6-Phosphoglucono-1,5-lactone

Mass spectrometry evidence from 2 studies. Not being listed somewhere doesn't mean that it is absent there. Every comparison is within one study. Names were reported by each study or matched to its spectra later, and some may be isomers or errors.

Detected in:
- cultured cells (Bacillus subtilis); 1 study
- hematopoietic stem and progenitor cells (Mus musculus); 1 study

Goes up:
- Bacillus subtilis mneP mneS mutant cells grown in LB | 0.15 mM MnCl2 vs untreated | 4.7x (n=3)
- Bacillus subtilis sodA mutant cells grown in LB | 0.15 mM MnCl2 vs untreated | 1.5x (n=3)
- Bacillus subtilis yqgC sodA double mutant cells grown in LB | 0.15 mM MnCl2 vs untreated | 3.4x (n=3)
- Bacillus subtilis yqgC mutant cells grown in LB | 0.15 mM MnCl2 vs untreated | 1.7x (n=3)
- Bacillus subtilis yqgC sodA double mutant cells grown in LB vs Bacillus subtilis CU1065 cells grown in LB | yqgC sodA mutant vs wild type, both with 0.15 mM MnCl2 | 1.9x (n=3)
- Bacillus subtilis CU1065 cells grown in LB | 0.15 mM MnCl2 for 60 min vs untreated, mneP mneS deletion | 4.1x (n=3)
- Bacillus subtilis CU1065 cells grown in LB | 0.15 mM MnCl2 for 60 min vs untreated, yqgC sodA deletion | 6.5x (n=3)
- Bacillus subtilis CU1065 cells grown in LB | 0.15 mM MnCl2 for 60 min vs untreated, yqgC deletion | 1.6x (n=3)